Metabolites identified in stems of kava (Piper methysticum) cultivar Issa

Stem tissue of the kava cultivar Issa (Piper methysticum) was profiled by liquid chromatography with tandem mass spectrometry, as part of chemotyping leaves and stems of several Piper species. Kavalactones, a family of styryl-pyrones with sedative and anxiolytic activity, are the hallmark compounds of kava. Compounds were named by spectral library matching, so many stem metabolites are not represented.

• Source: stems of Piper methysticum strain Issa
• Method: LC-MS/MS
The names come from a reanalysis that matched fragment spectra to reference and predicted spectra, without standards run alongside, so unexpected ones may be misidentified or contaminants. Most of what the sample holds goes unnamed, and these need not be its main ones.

• 3-Hydroxy-4-methoxy-2-(2-phenylethyl)-2,3-dihydropyran-6-one
• 7,8-Dihydromethysticin
• Allantoic acid
• Arginine
• Aspartic acid
• Citric acid
• Coclaurine
• Desmethoxyyangonin
• Dihydrokavain
• GABA
• Glutamic acid
• Kawain
• Pantothenic acid
• Phosphocholine
• S-Methylmethionine
• Tyrosine
• Yangonin

The kavalactones kawain, dihydrokavain, yangonin, desmethoxyyangonin and 7,8-dihydromethysticin all matched. Alongside them are primary metabolites such as citric acid, GABA and glutamic acid, and phosphocholine. These are library-based identifications from a single run.